== TG 18:3_38:3 ==

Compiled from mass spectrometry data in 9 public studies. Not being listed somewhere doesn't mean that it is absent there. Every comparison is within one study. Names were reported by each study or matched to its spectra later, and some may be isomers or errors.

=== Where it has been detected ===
- blood plasma (Homo sapiens) | 3 studies
- liver (Mus musculus) | 2 studies
- blood serum (Homo sapiens) | 1 study
- umbilical cord blood plasma (Homo sapiens) | 1 study
- liver tumor (Mus musculus) | 1 study

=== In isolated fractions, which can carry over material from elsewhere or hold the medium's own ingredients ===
- SH-SY5Y cells, endolysosomes (Homo sapiens) | 1 study

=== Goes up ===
- bone marrow-derived macrophages from male C57BL/6J mice; TLR2 ligand (48 h) vs no ligand, both preloaded with acetylated LDL: 1.5× (n=4)
- bone marrow-derived macrophages from male C57BL/6J mice; TLR3 ligand (48 h) vs no ligand, both preloaded with acetylated LDL: 4.6× (n=4)
- bone marrow-derived macrophages from male C57BL/6J mice; TLR4 ligand (48 h) vs no ligand, both preloaded with acetylated LDL: 7.7× (n=4)
- bone marrow-derived macrophages from male C57BL/6J mice; TLR7 ligand (48 h) vs no ligand, both preloaded with acetylated LDL: 7× (n=4)
- bone marrow-derived macrophages from male C57BL/6J mice; TLR9 ligand (48 h) vs no ligand, both preloaded with acetylated LDL: 1.8× (n=4)
- liver of adult male C57BL/6N mice; high fat diet vs control diet, both PBS injected: 3.8× (n=4)